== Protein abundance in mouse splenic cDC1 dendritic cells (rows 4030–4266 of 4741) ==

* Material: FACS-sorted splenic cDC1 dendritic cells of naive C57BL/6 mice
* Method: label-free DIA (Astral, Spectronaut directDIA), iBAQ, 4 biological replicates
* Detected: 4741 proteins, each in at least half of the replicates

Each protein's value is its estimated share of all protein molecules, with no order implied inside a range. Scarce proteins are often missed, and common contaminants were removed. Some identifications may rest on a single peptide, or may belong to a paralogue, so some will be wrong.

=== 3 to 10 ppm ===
* Abt1
* Actr8
* Adck1
* Akna
* Amfr
* Amy1
* Atl2
* Atxn3
* Cbx8
* Ccnd1
* Cep63
* Chd1
* Chmp7
* Ckm
* Clec12a
* Cmah
* Cmbl
* Cnot7
* Ctu2
* Cuzd1
* Dda1
* Ddx51
* Dennd2d
* Dhx57
* Dpagt1
* Esf1
* Ess2
* Evpl
* Eya3
* Faim
* Fam98c
* Fgl2
* Gbp7
* Gcc2
* Gla
* Golgb1
* Gpatch11
* Heatr6
* Hps5
* Hscb
* Ift25
* Itgb6
* Kctd5
* Kif15
* Kif3b
* Kif4
* Kmt5c
* Leng8
* Ltn1
* Mafg
* Maip1
* Map3k7
* Mbnl3
* Med24
* Mfn2
* Mfsd1
* Mideas
* Mios
* Mlh1
* Mon1b
* Mrpl2
* Mrpl38
* Mrps18a
* Mrps24
* Mrtfa
* Mtr
* Ncapd3
* Ncor2
* Ndufaf7
* Nemp1
* Nfia
* Nfxl1
* Nherf2
* Nmnat1
* Nrgn
* Nudt19
* Osbpl2
* Oxa1l
* Pacs2
* Parp12
* Parp4
* Pdlim7
* Pdzd8
* Phc3
* Polr1a
* Ppp4r3b
* Prmt6
* Pten
* Pum1
* Pwwp3a
* Rap1gap2
* Rars2
* Rbks
* Rchy1
* Rmnd5a
* Rnf7
* Rpp38
* Rras2
* Rsbn1
* Rwdd4
* Selplg
* Senp3
* Sh2b2
* Siglec10
* Sil1
* Sirt6
* Slc12a2
* Slc1a5
* Slc25a35
* Snx4
* Spta1
* Stim2
* Stk39
* Stx4
* Stxbp5
* Surf2
* Syne1
* Tada2b
* Taf10
* Tbc1d10b
* Timd4
* Timm10
* Timm29
* Tmem115
* Tmem51
* Trim26
* Tyk2
* Uros
* Usb1
* Use1
* Usp11
* Vav2
* Vtn
* Yod1
* Zftraf1
* Zfyve19

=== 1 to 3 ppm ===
* Acd
* Afg3l1
* Aida
* Ap3s2
* Ap5b1
* Arhgap5
* Arid3a
* Ascc3
* Atp11b
* Atp6ap2
* Bpnt2
* Brd3
* Ccsap
* Cd3g
* Ces1d
* Cntrl
* Cp
* Cr2
* Ctc1
* Ddhd2
* Decr2
* Dennd1c
* Dnajc17
* Dock9
* Dok2
* Eef1akmt2
* Ep300
* Etnk1
* Fez2
* Fig4
* G6pc3
* Gcfc2
* Gcsh
* Gemin5
* Gemin6
* Golga3
* Gramd4
* Haus1
* Heca
* Hip1
* Hpx
* Idua
* Ints8
* Kdelr1
* Kifbp
* Kras
* Lclat1
* Lef1
* Lrrc20
* Mapk8
* Maz
* Med16
* Mrps6
* Mtmr2
* Mtmr4
* Mtmr9
* Myo1d
* Ndufaf1
* Nkiras2
* Nmt2
* Npc1
* Nr2c2
* Pan3
* Papss2
* Pcf11
* Pdcl
* Pgap1
* Pias1
* Pik3r5
* Polr1b
* Polr3c
* Polr3h
* Psme4
* Pus7l
* Rab31
* Rpp40
* Rtn4ip1
* Scnm1
* Sharpin
* Shpk
* Sirt5
* Slfn1
* Snx22
* Sorl1
* Srfbp1
* Stard3nl
* Tdrd7
* Ten1
* Tmem168
* Ttc5
* Ttf1
* Ubr1
* Urb1
* Utp25
* Utrn
* Vmp1
* Vps13a
* Wdr89
* Xaf1
* Zap70
* Zmynd11